== Rhodotorula toruloides RHTO_06882, Nam9 protein, mitochondrial ==

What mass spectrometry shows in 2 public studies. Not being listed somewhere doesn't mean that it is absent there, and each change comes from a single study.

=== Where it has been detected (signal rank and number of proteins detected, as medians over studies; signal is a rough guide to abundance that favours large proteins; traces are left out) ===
cultured cells  no. 880 of 3000 (2 studies, 800 to 960)

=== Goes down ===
xylose vs glucose as sole carbon source — Rhodotorula toruloides CBS 14 cells grown in batch bioreactor cultures under nitrogen limitation — 2.1× (n=3)
120 h stationary phase vs 48 h exponential phase — Rhodotorula toruloides cells grown on xylose in batch bioreactors — 2.2× (n=3)
168 h late stationary phase vs 48 h exponential phase — Rhodotorula toruloides cells grown on xylose in batch bioreactors — 2× (n=3)